**XP_013848230.2 (acylphosphatase-2 isoform X1) in Sus scrofa**

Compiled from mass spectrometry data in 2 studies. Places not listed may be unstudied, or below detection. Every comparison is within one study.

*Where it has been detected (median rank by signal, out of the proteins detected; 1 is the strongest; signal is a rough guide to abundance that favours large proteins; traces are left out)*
triceps brachii muscle [no. 460 of 950 (1 study)]
skeletal muscle [no. 630 of 1800 (2 studies, 500 to 750)]
biceps femoris muscle [no. 510 of 910 (1 study)]
heart [no. 970 of 1700 (1 study)]

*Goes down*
skeletal muscle of domestic pigs | DMD exon 52 deletion vs wild type, younger than 1 week | 2.3-fold (n=4)